## A0A0K8R7L2 putative copper chaperone atox1 copper chaperone atox1 ixodes ricinus, Ixodes ricinus

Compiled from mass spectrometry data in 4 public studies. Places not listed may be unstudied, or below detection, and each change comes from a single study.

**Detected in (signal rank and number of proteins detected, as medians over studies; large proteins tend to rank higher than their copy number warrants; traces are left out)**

midgut	#74 of 430 (3 studies, 22 to 120)
eggs	#110 of 210 (1 study)

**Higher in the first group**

midgut of adult female Ixodes ricinus ticks; 6 days after detachment vs unfed: 2.7-fold (n=3)

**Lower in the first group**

midgut of adult female Ixodes ricinus ticks; 1 day of feeding vs unfed: 1.7-fold (n=3)
midgut of adult female Ixodes ricinus ticks; 3 days of feeding vs unfed: 2.7-fold (n=3)
midgut of adult female Ixodes ricinus ticks; 5 days of feeding vs unfed: 1.5-fold (n=3)